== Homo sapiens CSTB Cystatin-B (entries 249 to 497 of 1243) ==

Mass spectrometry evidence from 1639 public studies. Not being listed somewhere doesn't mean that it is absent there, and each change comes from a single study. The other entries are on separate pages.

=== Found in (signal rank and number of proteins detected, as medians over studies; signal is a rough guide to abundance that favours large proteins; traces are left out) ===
  hTERT RPE-1 cells — no. 510 of 7100 (3 studies, 310 to 3100)
  T-ALL cells — no. 530 of 7500 (1 study)
  subcutaneous adipose tissue — no. 340 of 3100 (4 studies, 150 to 500)
  chronic lymphocytic leukemia cells — no. 380 of 3800 (3 studies, 320 to 500)
  synovial fibroblasts — no. 280 of 2200 (3 studies, 140 to 700)
  honeycomb cyst airway — no. 360 of 3500 (1 study)
  RPMI-8226 cells — no. 430 of 4900 (3 studies, 83 to 820)
  coronary artery smooth muscle cells — no. 370 of 3600 (2 studies, 220 to 520)
  medulloblastoma tumor — no. 560 of 8300 (1 study)
  paraganglioma — no. 360 of 3500 (1 study)
  LNCaP AI cells — no. 510 of 6700 (1 study)
  iPSC-derived astrocytes — no. 510 of 6800 (4 studies, 420 to 2100)
  HEK293 cells — no. 460 of 5500 (49 studies, middle half 300 to 980)
  U937 cells — no. 460 of 5400 (6 studies, 290 to 4200)
  type 1 skeletal muscle fibers — no. 270 of 1900 (1 study)
  ME-1 cells — no. 480 of 5800 (1 study)
  vertebral bone marrow — no. 180 of 760 (1 study)
  small airway — no. 320 of 2600 (1 study)
  CD8+ T cells — no. 290 of 2100 (3 studies, 220 to 730)
  LX-2 cells — no. 550 of 7300 (2 studies, 390 to 700)
  iPSC-derived cardiomyocyte differentiation culture — no. 420 of 4400 (1 study)
  HMy2.C1R cells — no. 560 of 7700 (1 study)
  IGROV1 cells — no. 460 of 5200 (1 study)
  HEL cells — no. 480 of 5500 (1 study)
  dental plaque (microbial community with Homo sapiens) — no. 320 of 2500 (1 study)
  leukocytes — no. 190 of 880 (1 study)
  Huh-7 Lunet cells — no. 340 of 2700 (1 study)
  hepatic progenitor cells — no. 380 of 3400 (1 study)
  cerebral organoids — no. 500 of 5700 (8 studies, middle half 320 to 1100)
  pericytes (Homo sapiens with Severe acute respiratory syndrome coronavirus 2) — no. 530 of 6500 (1 study)
  LNCaP cells — no. 460 of 5000 (8 studies, middle half 250 to 890)
  tumor pericytes — no. 490 of 5600 (1 study)
  ChiPS4 cells — no. 410 of 3900 (1 study)
  LS174T cells — no. 460 of 4700 (2 studies, 71 to 840)
  seminal vesicle — no. 280 of 1800 (1 study)
  colon — no. 440 of 4300 (8 studies, middle half 350 to 570)
  triple-negative breast cancer cells — no. 320 of 2300 (1 study)
  frontal cortex — no. 400 of 3500 (6 studies, 240 to 2200)
  dental pulp — no. 200 of 870 (1 study)
  U251 cells — no. 500 of 5400 (3 studies, 330 to 510)
  Caco-2 cells — no. 460 of 4500 (7 studies, 52 to 1900)
  UMRC-2 cells — no. 330 of 2400 (1 study)
  JSQ-3 cells — no. 390 of 3300 (1 study)
  colorectal adenoma — no. 490 of 5200 (2 studies, 420 to 560)
  red blood cells — no. 200 of 840 (3 studies, 170 to 530)
  EBC-1 cells — no. 480 of 5000 (2 studies, 370 to 590)
  intestinal organoids — no. 240 of 1200 (2 studies, 140 to 330)
  cholangiocytes — no. 590 of 7500 (1 study)
  pericytes (Homo sapiens with Human immunodeficiency virus 1 with Severe acute respiratory syndrome coronavirus 2) — no. 550 of 6500 (1 study)
  ileum — no. 410 of 3500 (1 study)
  mammary xenograft tumor (Homo sapiens with Mus musculus) — no. 620 of 8100 (1 study)
  A375R cells — no. 520 of 5600 (1 study)
  OVCAR-3 cells — no. 590 of 7300 (3 studies, 170 to 720)
  monocytes (Homo sapiens with Zika virus) — no. 370 of 2800 (1 study)
  right atrial appendage — no. 440 of 3900 (1 study)
  cerebral cortex — no. 470 of 4600 (6 studies, 400 to 900)
  OVCAR-8 cells — no. 540 of 6000 (3 studies, 380 to 2600)
  iPSC-derived neural stem cells — no. 270 of 1500 (1 study)
  umbilical vein endothelial cells — no. 450 of 4100 (6 studies, 170 to 1100)
  ES-2 cells — no. 490 of 4800 (1 study)
  breast tumor — no. 430 of 3700 (8 studies, middle half 270 to 1100)
  mural thrombus — no. 300 of 1700 (1 study)
  Merkel cell carcinoma xenograft tumor (Homo sapiens with Mus musculus) — no. 740 of 11000 (1 study)
  PSN1 cells — no. 670 of 8900 (1 study)
  gastric cancer cell lines — no. 620 of 7500 (1 study)
  iPSC-derived neural stem cells (Homo sapiens with Dengue virus) — no. 280 of 1500 (1 study)
  differentiated SH-SY5Y cells — no. 260 of 1300 (1 study)
  interventricular septum — no. 530 of 5400 (1 study)
  glioblastoma cells — no. 440 of 3600 (7 studies, 140 to 3100)
  glomeruli — no. 290 of 1600 (3 studies, 240 to 570)
  SD-1 cells — no. 550 of 5700 (1 study)
  A549 cells (Homo sapiens with Severe acute respiratory syndrome coronavirus 2) — no. 470 of 4100 (4 studies, 140 to 780)
  HEL92.1.7 cells — no. 560 of 5800 (1 study)
  epithelium overlying fibroblastic foci — no. 370 of 2500 (1 study)
  THP-1 cells — no. 500 of 4600 (18 studies, middle half 390 to 1700)
  thrombus — no. 360 of 2300 (1 study)
  olfactory mucosa — no. 430 of 3300 (1 study)
  cytotrophoblast progenitor cells — no. 400 of 2900 (1 study)
  naive B cells — no. 430 of 3300 (2 studies, 280 to 580)
  motor cortex — no. 420 of 3000 (1 study)
  Hs68 cells — no. 260 of 1200 (1 study)
  choroid plexus organoids — no. 600 of 6300 (1 study)
  conventional CD4+ T cells — no. 410 of 3000 (1 study)
  type 2 skeletal muscle fibers — no. 330 of 1900 (1 study)
  HEK293T cells — no. 540 of 5100 (46 studies, middle half 330 to 980)
  MV4-11 cells — no. 620 of 6300 (6 studies, 260 to 980)
  carotid atherosclerotic plaque — no. 430 of 3000 (2 studies, 270 to 590)
  EOL-1 cells — no. 600 of 5900 (1 study)
  A549 cells — no. 620 of 6200 (27 studies, middle half 310 to 1200)
  gingival crevicular fluid — no. 230 of 880 (1 study)
  SiHa cells — no. 300 of 1400 (1 study)
  CD3+ T cells — no. 440 of 3100 (1 study)
  dental pulp stem cells — no. 520 of 4400 (1 study)
  urinary bladder — no. 440 of 3100 (2 studies, 220 to 660)
  SNU-475 cells — no. 250 of 1000 (1 study)
  adipose-derived stem cells — no. 440 of 3100 (1 study)
  hepatocyte-like cells — no. 450 of 3300 (1 study)
  HFF-1 cells (Homo sapiens with Human betaherpesvirus 5) — no. 560 of 5100 (1 study)
  urine — no. 310 of 1500 (9 studies, middle half 150 to 350)
  143B cells — no. 540 of 4500 (1 study)
  Ramos cells — no. 530 of 4500 (5 studies, 410 to 690)
  muscle-tendon tissue — no. 440 of 3000 (1 study)
  bronchoalveolar lavage fluid (Homo sapiens with Severe acute respiratory syndrome coronavirus 2) — no. 220 of 720 (1 study)
  induced neurons — no. 660 of 6700 (4 studies, 330 to 720)
  SNU-387 cells — no. 640 of 6300 (2 studies, 400 to 880)
  WM989-A6-G3 cells — no. 140 of 280 (1 study)
  white blood cells — no. 370 of 2100 (2 studies, 290 to 450)
  ABC-1 cells — no. 470 of 3300 (1 study)
  OV231 cells — no. 690 of 7200 (1 study)
  SW1990 cells — no. 680 of 7000 (1 study)
  tear fluid and conjunctival cells — no. 270 of 1100 (1 study)
  HaCaT cells — no. 390 of 2300 (10 studies, middle half 280 to 820)
  exocrine pancreas — no. 620 of 5800 (2 studies, 590 to 660)
  WM-266-4 cells — no. 400 of 2500 (1 study)
  SKM-1 cells — no. 630 of 6000 (1 study)
  hepatocyte spheroids — no. 460 of 3200 (3 studies, 340 to 890)
  pluripotent stem cells — no. 620 of 5600 (1 study)
  NB4 cells — no. 580 of 4900 (2 studies, 420 to 740)
  HT-29 cells — no. 700 of 7100 (6 studies, 110 to 2900)
  vestibular schwannoma — no. 190 of 530 (1 study)
  bone marrow leukemic blasts — no. 390 of 2200 (1 study)
  trophectoderm-like cells — no. 770 of 8600 (1 study)
  UT-7 cells — no. 640 of 5900 (1 study)
  ovarian carcinoma — no. 550 of 4400 (1 study)
  HCC827 cells — no. 560 of 4500 (2 studies)
  aortic endothelial cells — no. 660 of 6100 (2 studies, 440 to 880)
  medulloblastoma — no. 740 of 7700 (2 studies, 540 to 950)
  macrophages — no. 510 of 3600 (2 studies, 110 to 920)
  visceral adipose tissue — no. 400 of 2300 (3 studies, 160 to 660)
  adipocytes — no. 520 of 3700 (2 studies, 210 to 830)
  myoblasts — no. 440 of 2700 (2 studies, 300 to 580)
  brainstem — no. 540 of 4000 (1 study)
  MCF10A cells — no. 500 of 3400 (11 studies, middle half 370 to 970)
  kidney stone — no. 170 of 400 (1 study)
  heart — no. 450 of 2800 (5 studies, 59 to 1400)
  pancreas — no. 580 of 4500 (5 studies, 240 to 810)
  22Rv1 cells — no. 620 of 5100 (8 studies, middle half 470 to 790)
  Jurkat cells — no. 690 of 6300 (16 studies, middle half 390 to 1300)
  neuroepithelial stem cells — no. 490 of 3200 (1 study)
  primary hepatocytes — no. 610 of 4900 (3 studies, 590 to 990)
  LS1034 cells — no. 770 of 7900 (1 study)
  brain — no. 580 of 4500 (4 studies, 340 to 840)
  neutrophils — no. 470 of 2900 (5 studies, 93 to 1000)
  breast — no. 450 of 2600 (5 studies, 210 to 1000)
  epiretinal membrane — no. 300 of 1200 (1 study)
  right atrium — no. 640 of 5200 (2 studies, 480 to 800)
  iPSC-derived neural stem cells (Homo sapiens with Zika virus) — no. 340 of 1500 (1 study)
  colon cancer cells — no. 700 of 6100 (1 study)
  T24 cells — no. 590 of 4400 (4 studies, 190 to 2400)
  HEK293T cells (Homo sapiens with Severe acute respiratory syndrome coronavirus 2) — no. 650 of 5200 (1 study)
  OE19 cells — no. 510 of 3200 (1 study)
  Huh7 cells — no. 760 of 7200 (11 studies, middle half 530 to 1500)
  NCI-H1975 cells — no. 670 of 5500 (2 studies, 350 to 990)
  prostate — no. 460 of 2500 (4 studies, 130 to 780)
  liver — no. 620 of 4700 (21 studies, middle half 470 to 1000)
  lung alveoli — no. 370 of 1700 (1 study)
  monocytes — no. 490 of 2900 (4 studies, 270 to 930)
  differentiated neurons — no. 520 of 3200 (1 study)
  AC16 cells — no. 730 of 6500 (2 studies, 530 to 940)
  SK-HEP-1 cells — no. 550 of 3600 (1 study)
  intestine — no. 440 of 2400 (2 studies, 300 to 590)
  iPSC-derived neurons — no. 740 of 6600 (5 studies, 500 to 860)
  soleus muscle — no. 630 of 4700 (2 studies, 360 to 900)
  HCA2 fibroblasts — no. 410 of 2000 (1 study)
  SK-OV-3 cells — no. 580 of 3900 (5 studies, 140 to 950)
  astrocytes — no. 590 of 4000 (3 studies, 530 to 2300)
  MDA-MB-436 cells — no. 380 of 1600 (1 study)
  293T cells — no. 690 of 5400 (2 studies, 470 to 910)
  aortic smooth muscle cells — no. 680 of 5300 (1 study)
  myocardium — no. 500 of 2800 (1 study)
  H1975 cells — no. 520 of 3000 (1 study)
  inner limiting membrane — no. 250 of 670 (1 study)
  AsPC-1 cells — no. 600 of 4000 (3 studies, 130 to 630)
  brain microvascular endothelial cells — no. 660 of 4900 (5 studies, 330 to 2300)
  meibomian gland carcinoma cells — no. 580 of 3800 (1 study)
  urothelial cells — no. 820 of 7500 (1 study)
  QH cells — no. 570 of 3500 (1 study)
  OCI-AML3 cells — no. 630 of 4300 (3 studies, 490 to 910)
  MRC-5 cells — no. 570 of 3500 (3 studies, 320 to 1300)
  ascending colon — no. 460 of 2300 (1 study)
  Panc 10.05 cells — no. 710 of 5500 (1 study)
  cardiac organoids — no. 700 of 5200 (2 studies, 690 to 700)
  SH-SY5Y cells — no. 810 of 7100 (15 studies, middle half 670 to 2100)
  SW480 and SW620 cells — no. 580 of 3700 (1 study)
  RPE1 cells — no. 540 of 3000 (5 studies, 340 to 960)
  SK-N-BE(2) cells — no. 790 of 6600 (2 studies, 380 to 1200)
  HPAC cells — no. 480 of 2400 (3 studies, 130 to 630)
  A549 cells (Homo sapiens with Influenza A virus) — no. 820 of 7100 (4 studies, 300 to 3800)
  dermal lymphatic endothelial cells — no. 670 of 4600 (1 study)
  KG-1 cells — no. 760 of 6000 (1 study)
  temporal lobe — no. 600 of 3800 (1 study)
  CD4+ T cells — no. 710 of 5200 (4 studies, 210 to 1600)
  fibroblasts (Homo sapiens with human cytomegalovirus) — no. 800 of 6600 (1 study)
  HPNE cells — no. 700 of 4900 (1 study)
  olfactory bulb — no. 540 of 3000 (2 studies, 370 to 720)
  meningioma — no. 400 of 1600 (2 studies, 200 to 590)
  iPSC-derived midbrain progenitor cells — no. 810 of 6700 (1 study)
  Caki-2 cells — no. 450 of 2100 (2 studies, 440 to 460)
  Calu-3 cells (Homo sapiens with Severe acute respiratory syndrome coronavirus 2) — no. 850 of 7400 (4 studies, 61 to 2300)
  kidney — no. 540 of 3000 (9 studies, middle half 460 to 580)
  skeletal muscle — no. 460 of 2100 (17 studies, middle half 320 to 590)
  cerebellum — no. 610 of 3700 (5 studies, 480 to 2000)
  monocyte-derived dendritic cells — no. 460 of 2100 (1 study)
  MIA PaCa-2 cells — no. 710 of 5100 (13 studies, middle half 320 to 930)
  MCF-7 cells — no. 650 of 4200 (35 studies, middle half 300 to 1200)
  epidermal keratinocytes — no. 540 of 2900 (3 studies, 400 to 1500)
  cultured cancer cells — no. 920 of 8300 (1 study)
  urothelial cells (Homo sapiens with BK polyomavirus) — no. 870 of 7500 (1 study)
  KG-1a cells — no. 780 of 6000 (1 study)
  hippocampus — no. 650 of 4100 (4 studies, 350 to 3100)
  CuFi-5 cells — no. 610 of 3700 (1 study)
  HUVEC — no. 790 of 6000 (7 studies, 160 to 1400)
  AML cells — no. 780 of 5800 (4 studies, 220 to 2800)
  C3A cells — no. 600 of 3400 (1 study)
  induced pluripotent stem cells — no. 870 of 7200 (17 studies, middle half 600 to 1800)
  prostate tumor orthograft (Homo sapiens with Mus musculus) — no. 560 of 3000 (1 study)
  prostate cancer cells — no. 860 of 7100 (3 studies, 390 to 2400)
  HSB-2 cells — no. 590 of 3300 (1 study)
  thyroid — no. 450 of 1900 (3 studies, 220 to 1100)
  menstrual blood-derived mesenchymal stem cells — no. 370 of 1300 (1 study)
  OCI-AML5 cells — no. 790 of 5900 (1 study)
  hair shaft — no. 220 of 440 (2 studies, 190 to 250)
  K562 cells — no. 810 of 6000 (22 studies, middle half 500 to 1500)
  parietal cortex — no. 630 of 3700 (1 study)
  inner foreskin — no. 250 of 580 (1 study)
  occipital cortex — no. 650 of 3800 (1 study)
  white matter — no. 590 of 3100 (4 studies, 310 to 1100)
  intracranial artery — no. 220 of 420 (1 study)
  MDA-MB-468 cells — no. 800 of 5600 (5 studies, 210 to 2700)
  epithelial cells — no. 570 of 2900 (1 study)
  dorsal subventricular zone — no. 300 of 770 (1 study)
  CFPAC-1 cells — no. 500 of 2200 (2 studies, 320 to 680)
  frontal lobe — no. 580 of 3000 (1 study)
  skeletal muscle myotubes — no. 620 of 3400 (2 studies, 400 to 850)
  drain fluid — no. 410 of 1500 (1 study)
  T cells — no. 660 of 3700 (7 studies, 200 to 2700)
  thoracic aorta — no. 880 of 6800 (1 study)
  HepG2 cells — no. 830 of 6000 (20 studies, middle half 460 to 1300)
  RT-112 cells — no. 550 of 2600 (2 studies, 9 to 1100)
  SK-N-SH cells (Homo sapiens with Japanese encephalitis virus) — no. 610 of 3200 (1 study)
  high-grade glioma — no. 640 of 3500 (2 studies, 520 to 750)
  MOLM-13 cells — no. 830 of 5800 (3 studies, 430 to 1300)
  A375 cells — no. 820 of 5800 (15 studies, middle half 710 to 1500)
  PeTa cells — no. 660 of 3700 (1 study)
  BJ-5ta cells — no. 870 of 6400 (1 study)
  293T cells (Homo sapiens with Severe acute respiratory syndrome coronavirus 2) — no. 950 of 7600 (1 study)
  HepaRG cells — no. 520 of 2300 (2 studies, 420 to 620)
  pancreatic neuroendocrine neoplasm — no. 920 of 7000 (1 study)
  PL-21 cells — no. 830 of 5700 (1 study)